## ZNF578 Zinc finger protein 578 in Homo sapiens

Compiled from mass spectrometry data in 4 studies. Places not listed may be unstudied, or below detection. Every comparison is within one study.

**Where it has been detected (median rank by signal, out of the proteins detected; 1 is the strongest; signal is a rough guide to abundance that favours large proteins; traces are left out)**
Merkel cell carcinoma xenograft tumor (Homo sapiens with Mus musculus) | rank 7200 of 11000 (1 study)

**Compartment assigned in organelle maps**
nucleus | NCI-H1975 cells, NCI-H2009 cells

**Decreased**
human naive pluripotent stem cells differentiated in 2D culture toward trophectoderm | 2% DMSO vs N2B27 medium without DMSO | 2×

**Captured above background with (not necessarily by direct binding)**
streptavidin pull-downs of biotinylated proteins from human RKO cells expressing TurboID-TRIM52 vs streptavidin pull-downs of biotinylated proteins from human RKO cells expressing TurboID-EGFP | TurboID-TRIM52 pull-down vs TurboID-EGFP pull-down, both with epoxomicin | quantified only in TRIM52 epoxomicin (n=3)